BCLAF1, Uncharacterized protein, Cavia porcellus

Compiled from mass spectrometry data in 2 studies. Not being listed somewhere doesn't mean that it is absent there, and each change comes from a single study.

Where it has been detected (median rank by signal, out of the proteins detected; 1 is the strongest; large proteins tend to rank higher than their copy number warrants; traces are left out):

  retina  no. 330 of 6600 (1 study)
  sclera  no. 740 of 6100 (1 study)
  choroid  no. 880 of 6700 (1 study)

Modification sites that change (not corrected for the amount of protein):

  S300 phosphorylation (XP_023420339.1): left ventricle free wall of guinea pig hearts | aortic constriction plus isoproterenol heart failure vs sham control | 1.7x higher (n=4)